**SCO1868 Aminotransferase class V domain-containing protein, Streptomyces coelicolor**

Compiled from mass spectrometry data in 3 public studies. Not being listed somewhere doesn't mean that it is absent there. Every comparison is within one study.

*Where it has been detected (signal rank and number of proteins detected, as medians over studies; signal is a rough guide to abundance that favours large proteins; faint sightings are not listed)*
* cultured cells | rank 1100 of 2000 (3 studies, 500 to 1100)

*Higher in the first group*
* mycelium of Streptomyces coelicolor M1152 from batch fermentations | 65 h vs 33 h after inoculation (after vs before phosphate depletion) | 1.7x (n=3)
* Streptomyces coelicolor colonies grown on SFM agar | strain 2H1I vs wild type | 5.3x (n=3)
* Streptomyces coelicolor colonies grown on SFM agar | strain 8H1B vs wild type | 2.1x (n=3)
* Streptomyces coelicolor colonies grown on SFM agar | strain 9H1A vs wild type | 6.2x (n=3)
* Streptomyces coelicolor colonies grown on SFM agar | strain 9H1B vs wild type | 1.8x (n=3)